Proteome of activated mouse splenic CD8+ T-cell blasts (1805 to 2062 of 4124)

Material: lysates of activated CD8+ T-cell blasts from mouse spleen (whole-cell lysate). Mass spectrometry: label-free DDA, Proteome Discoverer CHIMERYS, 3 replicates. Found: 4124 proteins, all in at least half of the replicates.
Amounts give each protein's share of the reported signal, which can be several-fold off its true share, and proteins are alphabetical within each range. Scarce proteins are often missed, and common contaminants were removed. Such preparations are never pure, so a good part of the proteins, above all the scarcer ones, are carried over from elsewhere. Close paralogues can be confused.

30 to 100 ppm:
gene	name	usual location
Aaas	Aladin	nucleus and nuclear pore complex
Aatf	Protein AATF	nucleus and nucleolus
Abcc1	Multidrug resistance-associated protein 1	cell membrane and basolateral cell membrane
Abl1	Tyrosine-protein kinase ABL1	cytoplasm and cytoskeleton
Aco1	Cytoplasmic aconitate hydratase	cytoplasm and cytosol
Acsf2	Medium-chain acyl-CoA ligase ACSF2, mitochondrial	mitochondrion
Adgre5	Adhesion G protein-coupled receptor E5	cell membrane and secreted
Adrm1	Proteasomal ubiquitin receptor ADRM1	cytoplasm and nucleus
Afg3l2	Mitochondrial inner membrane m-AAA protease component AFG3L2	mitochondrion
Ankfy1	Rabankyrin-5	cytoplasm and endosome membrane
Arfgap2	ADP-ribosylation factor GTPase-activating protein 2	cytoplasm and Golgi
Arfip1	Arfaptin-1	Golgi
Arhgap11a	Rho GTPase-activating protein 11A	nucleus
Arhgap30	Rho GTPase-activating protein 30	cytoplasmic vesicle
Arih1	E3 ubiquitin-protein ligase ARIH1	cytoplasm and nucleus
Atad2	ATPase family AAA domain-containing protein 2	nucleus
Atp5f1d	ATP synthase F(1) complex subunit delta, mitochondrial	mitochondrion
Atp6v1e1	V-type proton ATPase subunit E 1	apical cell membrane and cytoplasmic vesicle
Atp6v1h	V-type proton ATPase subunit H	cytoplasmic vesicle and clathrin-coated vesicle membrane
Atrx	Transcriptional regulator ATRX	nucleus and chromosome
Banf1	Barrier-to-autointegration factor	nucleus and chromosome
Bcs1l	Mitochondrial chaperone BCS1	mitochondrion
Camk4	Calcium/calmodulin-dependent protein kinase type IV	cytoplasm and nucleus
Ccdc88b	Coiled-coil domain-containing protein 88B	membrane and cytoplasm
Cd3g	T-cell surface glycoprotein CD3 gamma chain	membrane
Chd1	Chromodomain-helicase-DNA-binding protein 1	nucleus and cytoplasm
Cisd1	CDGSH iron-sulfur domain-containing protein 1	mitochondrion
Ckb	Creatine kinase B-type	cytoplasm and cytosol
Clns1a	Methylosome subunit pICln	cytoplasm and cytosol
Cops5	COP9 signalosome complex subunit 5	cytoplasm and cytosol
Crmp1	Dihydropyrimidinase-related protein 1	cytoplasm and cytoskeleton
Crnkl1	Crooked neck-like protein 1	nucleus
Ctcf	Transcriptional repressor CTCF	nucleus and nucleoplasm
Cul5	Cullin-5	nucleus
Cwc22	Pre-mRNA-splicing factor CWC22 homolog	nucleus
Dip2b	Disco-interacting protein 2 homolog B	cell projection and dendrite
Dnttip2	Deoxynucleotidyltransferase terminal-interacting protein 2	nucleus and nucleolus
Dpp9	Dipeptidyl peptidase 9	cytoplasm and cytosol
Efr3a	Protein EFR3 homolog A	cell membrane and cytoplasm
Eif1ax	Eukaryotic translation initiation factor 1A, X-chromosomal	cytoplasm
Elp2	Elongator complex protein 2	cytoplasm and nucleus
Emc7	Endoplasmic reticulum membrane protein complex subunit 7	endoplasmic reticulum
Erbin	Erbin	cell junction and hemidesmosome
Ergic1	Endoplasmic reticulum-Golgi intermediate compartment protein 1	endoplasmic reticulum and Golgi
Exoc7	Exocyst complex component 7	cytoplasm and cytosol
Exosc6	Exosome complex component MTR3	cytoplasm and nucleus
Exosc8	Exosome complex component RRP43	cytoplasm and nucleus
Ezh2	Histone-lysine N-methyltransferase EZH2	nucleus and chromosome
Fau	Ubiquitin-like FUBI-ribosomal protein eS30 fusion protein	nucleus and cytoplasm
Fibp	Acidic fibroblast growth factor intracellular-binding protein	nucleus and endomembrane system
Gatad2a	Transcriptional repressor p66 alpha	nucleus and chromosome
Gatad2b	Transcriptional repressor p66-beta	nucleus and chromosome
Gbp3	Guanylate-binding protein 3	cytoplasm and perinuclear region
Git2	ARF GTPase-activating protein GIT2	
Glyr1	Cytokine-like nuclear factor N-PAC	nucleus and chromosome
Gne	Bifunctional UDP-N-acetylglucosamine 2-epimerase/N-acetylmannosamine kinase	cytoplasm and cytosol
Golim4	Golgi integral membrane protein 4	Golgi and endosome membrane
Gsk3b	Glycogen synthase kinase-3 beta	cytoplasm and nucleus
Gtf2b	Transcription initiation factor IIB	nucleus and chromosome
H2bc26	Histone H2B type 3-B	nucleus and chromosome
Hacd3	Very-long-chain (3R)-3-hydroxyacyl-CoA dehydratase 3	endoplasmic reticulum
Kbtbd2	Kelch repeat and BTB domain-containing protein 2	
Kifc1	Kinesin-like protein KIFC1	nucleus and cytoplasm
Lactb2	Endoribonuclease LACTB2	mitochondrion
Lamp1	Lysosome-associated membrane glycoprotein 1	lysosome and endosome membrane
Lmf1	Lipase maturation factor 1	endoplasmic reticulum
Lrrc40	Leucine-rich repeat-containing protein 40	
Lrrk1	Leucine-rich repeat serine/threonine-protein kinase 1	cytoplasm and cell membrane
Lsm12	Protein LSM12	cytoplasm
Lsm7	U6 snRNA-associated Sm-like protein LSm7	nucleus
Mak16	Protein MAK16 homolog	nucleus and nucleolus
Map2k2	Dual specificity mitogen-activated protein kinase kinase 2	cytoplasm and membrane
Map2k3	Dual specificity mitogen-activated protein kinase kinase 3	
Map4k1	Mitogen-activated protein kinase kinase kinase kinase 1	
Mrpl46	Large ribosomal subunit protein mL46	mitochondrion
Mrps27	Small ribosomal subunit protein mS27	cytoplasm and mitochondrion
Mtmr12	Myotubularin-related protein 12	cytoplasm and sarcoplasmic reticulum
Mydgf	Myeloid-derived growth factor	secreted and endoplasmic reticulum
Ncapd3	Condensin-2 complex subunit D3	nucleus
Ncapg2	Condensin-2 complex subunit G2	nucleus
Ncbp3	Nuclear cap-binding protein subunit 3	nucleus and cytoplasm
Ndufa13	NADH dehydrogenase [ubiquinone] 1 alpha subcomplex subunit 13	mitochondrion and nucleus
Nemf	Ribosome quality control complex subunit NEMF	cytoplasm and cytosol
Nit2	Omega-amidase NIT2	cytoplasm
Nmral1	NmrA-like family domain-containing protein 1	cytoplasm and perinuclear region
Nubp1	Cytosolic Fe-S cluster assembly factor NUBP1	cytoplasm and nucleus
Nup58	Nucleoporin p58/p45	nucleus and nuclear pore complex
Nup88	Nuclear pore complex protein Nup88	nucleus and nuclear pore complex
Ociad1	OCIA domain-containing protein 1	endosome
P01851	T-cell receptor beta-2 chain C region	membrane
Pcgf6	Polycomb group RING finger protein 6	nucleus
Pcid2	PCI domain-containing protein 2	cytoplasm and nucleus
Pdk3	[Pyruvate dehydrogenase (acetyl-transferring)] kinase isozyme 3, mitochondrial	mitochondrion
Phf5a	PHD finger-like domain-containing protein 5A	nucleus
Phip	PH-interacting protein	nucleus
Pkn1	Serine/threonine-protein kinase N1	cytoplasm and nucleus
Plscr1	Phospholipid scramblase 1	cell membrane and nucleus
Ppan	Suppressor of SWI4 1 homolog	nucleus and nucleolus
Ppih	Peptidyl-prolyl cis-trans isomerase H	nucleus and cytoplasm
Ppp1r18	Phostensin	cytoplasm and cytoskeleton
Ppp1r8	Nuclear inhibitor of protein phosphatase 1	nucleus
Ppp2r5c	Serine/threonine-protein phosphatase 2A 56 kDa regulatory subunit gamma isoform	nucleus and chromosome
Prkcb	Protein kinase C beta type	cytoplasm and nucleus
Prpf38a	Pre-mRNA-splicing factor 38A	nucleus
Prpsap1	Phosphoribosyl pyrophosphate synthase-associated protein 1	
Purb	Transcriptional regulator protein Pur-beta	nucleus
Rab18	Ras-related protein Rab-18	endoplasmic reticulum and Golgi
Rab6a	Ras-related protein Rab-6A	Golgi and cytoplasmic vesicle
Rae1	mRNA export factor	cytoplasm and nucleus
Rbm22	Pre-mRNA-splicing factor RBM22	nucleus and cytoplasm
Rbm42	RNA-binding protein 42	nucleus and cytoplasm
Recql	ATP-dependent DNA helicase Q1	nucleus
Ripk1	Receptor-interacting serine/threonine-protein kinase 1	cytoplasm and cell membrane
Rnaseh2a	Ribonuclease H2 subunit A	nucleus
Rnaseh2b	Ribonuclease H2 subunit B	nucleus
Rwdd1	RWD domain-containing protein 1	
Scd2	Stearoyl-CoA desaturase 2	endoplasmic reticulum and microsome membrane
Selplg	P-selectin glycoprotein ligand 1	cell membrane
Sema4a	Semaphorin-4A	cell membrane
Serinc3	Serine incorporator 3	cell membrane and Golgi
Shcbp1	SHC SH2 domain-binding protein 1	midbody and cytoplasm
Sirt1	NAD-dependent protein deacetylase sirtuin-1	nucleus and pml body
Skic3	Superkiller complex protein 3	cytoplasm and nucleus
Slamf7	SLAM family member 7	membrane
Slc38a1	Sodium-coupled neutral amino acid symporter 1	cell membrane
Slc7a1	High affinity cationic amino acid transporter 1	cell membrane
Slc9a9	Sodium/hydrogen exchanger 9	late endosome membrane and cell membrane
Smarcb1	SWI/SNF-related matrix-associated actin-dependent regulator of chromatin subfamily B member 1	nucleus
Snx3	Sorting nexin-3	early endosome and cytoplasmic vesicle
Snx9	Sorting nexin-9	cytoplasmic vesicle membrane and cell membrane
Spcs1	Signal peptidase complex subunit 1	endoplasmic reticulum
Spr	Sepiapterin reductase	cytoplasm
Sptlc2	Serine palmitoyltransferase 2	endoplasmic reticulum
Srp14	Signal recognition particle 14 kDa protein	cytoplasm
Srrm1	Serine/arginine repetitive matrix protein 1	nucleus
Stk17b	Serine/threonine-protein kinase 17B	nucleus and cell membrane
Surf6	Surfeit locus protein 6	nucleus and nucleoplasm
Tars2	Threonine--tRNA ligase, mitochondrial	mitochondrion
Thoc6	THO complex subunit 6 homolog	nucleus
Tjp2	Tight junction protein 2	cell junction and adherens junction
Tk1	Thymidine kinase, cytosolic	cytoplasm
Tmc6	Transmembrane channel-like protein 6	endoplasmic reticulum
Tmc8	Transmembrane channel-like protein 8	endoplasmic reticulum and Golgi
Tnfaip8	Tumor necrosis factor alpha-induced protein 8	cytoplasm
Tnfrsf9	Tumor necrosis factor receptor superfamily member 9	cell membrane
Tomm70	Mitochondrial import receptor subunit TOM70	mitochondrion
Traf1	TNF receptor-associated factor 1	cytoplasm
Trip12	E3 ubiquitin-protein ligase TRIP12	nucleus and nucleoplasm
Trmt6	tRNA (adenine(58)-N(1))-methyltransferase non-catalytic subunit TRM6	nucleus
Trpv2	Transient receptor potential cation channel subfamily V member 2	cell membrane and cytoplasm
Ttc7b	Tetratricopeptide repeat protein 7B	cytoplasm and cytosol
Tubb6	Tubulin beta-6 chain	cytoplasm and cytoskeleton
Txndc9	Thioredoxin domain-containing protein 9	cytoplasm and nucleus
Ubxn1	UBX domain-containing protein 1	cytoplasm
Usp48	Ubiquitin carboxyl-terminal hydrolase 48	cytoplasm and nucleus
Utp11	Probable U3 small nucleolar RNA-associated protein 11	nucleus and nucleolus
Vamp7	Vesicle-associated membrane protein 7	cytoplasmic vesicle and secretory vesicle membrane
Wasf2	Actin-binding protein WASF2	cytoplasm and cytoskeleton
Wnk1	Serine/threonine-protein kinase WNK1	cytoplasm and nucleus
Ykt6	Synaptobrevin homolog YKT6	cytoplasm and cytosol

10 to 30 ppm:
gene	name	usual location
Adpgk	ADP-dependent glucokinase	secreted
Aldh16a1	Aldehyde dehydrogenase family 16 member A1	
Aldh7a1	Alpha-aminoadipic semialdehyde dehydrogenase	cytoplasm and cytosol
Ap2s1	AP-2 complex subunit sigma	cell membrane and membrane
Arl6ip1	ADP-ribosylation factor-like protein 6-interacting protein 1	endomembrane system and endoplasmic reticulum
Bud23	18S rRNA (guanine-N(7))-methyltransferase	nucleus and nucleoplasm
Capn5	Calpain-5	
Cbx1	Chromobox protein homolog 1	nucleus
Cdk4	Cyclin-dependent kinase 4	cytoplasm and nucleus
Chchd3	MICOS complex subunit Mic19	mitochondrion and cytoplasm
Clcn3	H(+)/Cl(-) exchange transporter 3	cytoplasmic vesicle and secretory vesicle membrane
Cmtr1	Cap-specific mRNA (nucleoside-2'-O-)-methyltransferase 1	nucleus
Cops3	COP9 signalosome complex subunit 3	cytoplasm and nucleus
Cstf1	Cleavage stimulation factor subunit 1	nucleus
Ctsb	Cathepsin B	lysosome and melanosome
Dad1	Dolichyl-diphosphooligosaccharide--protein glycosyltransferase subunit DAD1	endoplasmic reticulum
Dcaf1	DDB1- and CUL4-associated factor 1	cytoplasm and nucleus
Dck	Deoxycytidine kinase	nucleus
Ddx50	ATP-dependent RNA helicase DDX50	nucleus and nucleolus
Dennd4c	DENN domain-containing protein 4C	cytoplasmic vesicle membrane and cell membrane
Dhrs13	Dehydrogenase/reductase SDR family member 13	secreted
Dhrs4	Dehydrogenase/reductase SDR family member 4	peroxisome
Dhx30	ATP-dependent RNA helicase DHX30	cytoplasm and mitochondrion
Dock9	Dedicator of cytokinesis protein 9	endomembrane system
Eif2b1	Translation initiation factor eIF2B subunit alpha	cytoplasm and cytosol
Emc3	ER membrane protein complex subunit 3	endoplasmic reticulum
Exosc1	Exosome complex component CSL4	nucleus and nucleolus
Faf1	FAS-associated factor 1	nucleus
Gak	Cyclin-G-associated kinase	cytoplasm and perinuclear region
Gltp	Glycolipid transfer protein	cytoplasm
Gnptab	N-acetylglucosamine-1-phosphotransferase subunits alpha/beta	Golgi
Grwd1	Glutamate-rich WD repeat-containing protein 1	nucleus and nucleolus
Gtf2f1	General transcription factor IIF subunit 1	nucleus
Gys1	Glycogen [starch] synthase, muscle	
Hras	GTPase HRas	cell membrane and Golgi
Ifitm2	Interferon-induced transmembrane protein 2	cell membrane and lysosome
Ik	Protein Red	nucleus and nucleoplasm
Jak3	Tyrosine-protein kinase JAK3	endomembrane system and cytoplasm
Kdm1a	Lysine-specific histone demethylase 1A	nucleus and chromosome
Larp4b	La-related protein 4B	cytoplasm and cytosol
Limd2	LIM domain-containing protein 2	cytoplasm and nucleus
Lims1	LIM and senescent cell antigen-like-containing domain protein 1	cell junction and focal adhesion
Ly6c2	Lymphocyte antigen 6C2	cell membrane
Mad1l1	Mitotic spindle assembly checkpoint protein MAD1	nucleus and chromosome
Man1a2	Mannosyl-oligosaccharide 1,2-alpha-mannosidase IB	Golgi
Mark2	Serine/threonine-protein kinase MARK2	cell membrane and lateral cell membrane
Mrps11	Small ribosomal subunit protein uS11m	mitochondrion
Mrps22	Small ribosomal subunit protein mS22	mitochondrion
Mrps7	Small ribosomal subunit protein uS7m	mitochondrion
Mtco1	Cytochrome c oxidase subunit 1	mitochondrion
Mtr	Methionine synthase	cytoplasm
Nae1	NEDD8-activating enzyme E1 regulatory subunit	cell membrane
Nars2	Asparaginyl-tRNA synthetase	mitochondrion
Ndrg1	Protein NDRG1	cytoplasm and cytosol
Ndufa5	NADH dehydrogenase [ubiquinone] 1 alpha subcomplex subunit 5	mitochondrion
Ndufb10	NADH dehydrogenase [ubiquinone] 1 beta subcomplex subunit 10	mitochondrion
Nelfa	Negative elongation factor A	nucleus
Osbp	Oxysterol-binding protein 1	cytoplasm and cytosol
Paf1	RNA polymerase II-associated factor 1 homolog	nucleus
Pals2	Protein PALS2	membrane
Pdcd5	Programmed cell death protein 5	
Pef1	Peflin	cytoplasm and endoplasmic reticulum
Pgam5	Serine/threonine-protein phosphatase PGAM5, mitochondrial	mitochondrion
Pin1	Peptidyl-prolyl cis-trans isomerase NIMA-interacting 1	nucleus and cytoplasm
Plk1	Serine/threonine-protein kinase PLK1	nucleus and chromosome
Plp2	Proteolipid protein 2	membrane
Pnkp	Bifunctional polynucleotide phosphatase/kinase	nucleus
Poldip2	Polymerase delta-interacting protein 2	mitochondrion and nucleus
Polr2g	DNA-directed RNA polymerase II subunit RPB7	nucleus
Ppp1r12a	Protein phosphatase 1 regulatory subunit 12A	cytoplasm and cytoskeleton
Prrc1	Protein PRRC1	Golgi and cytoplasm
Psmf1	Proteasome inhibitor PI31 subunit	cytoplasm and endoplasmic reticulum
Racgap1	Rac GTPase-activating protein 1	nucleus and cytoplasm
Rictor	Rapamycin-insensitive companion of mTOR	cell membrane and endoplasmic reticulum
Rif1	Telomere-associated protein RIF1	nucleus and chromosome
Rrp1	Ribosomal RNA processing protein 1 homolog A	nucleus and nucleolus
Sdhc	Succinate dehydrogenase cytochrome b560 subunit, mitochondrial	mitochondrion
Sh2d2a	SH2 domain-containing protein 2A	cytoplasm and cell membrane
Sirt7	NAD-dependent protein deacetylase sirtuin-7	nucleus and nucleolus
Stat6	Signal transducer and transcription activator 6	cytoplasm and nucleus
Stk38	Serine/threonine-protein kinase 38	nucleus and cytoplasm
Suz12	Polycomb protein Suz12	nucleus and chromosome
Tcof1	Treacle protein	nucleus and nucleolus
Timeless	Protein timeless homolog	nucleus and chromosome
Tiprl	TIP41-like protein	cytoplasm
Tmco1	Calcium load-activated calcium channel	endoplasmic reticulum and Golgi
Tmx1	Thioredoxin-related transmembrane protein 1	endoplasmic reticulum and mitochondrion
Triobp	TRIO and F-actin-binding protein	nucleus and cytoplasm
Trip4	Activating signal cointegrator 1	nucleus and cytoplasm
Ttc39b	Tetratricopeptide repeat protein 39B	
Ube2v1	Ubiquitin-conjugating enzyme E2 variant 1	nucleus
Urod	Uroporphyrinogen decarboxylase	cytoplasm and cytosol
Usp10	Ubiquitin carboxyl-terminal hydrolase 10	cytoplasm and nucleus
Usp19	Ubiquitin carboxyl-terminal hydrolase 19	endoplasmic reticulum
Usp24	Ubiquitin carboxyl-terminal hydrolase 24	
Vps26a	Vacuolar protein sorting-associated protein 26A	cytoplasm and endosome membrane
Vps37b	Vacuolar protein sorting-associated protein 37B	late endosome membrane
Wdr74	WD repeat-containing protein 74	nucleus and nucleolus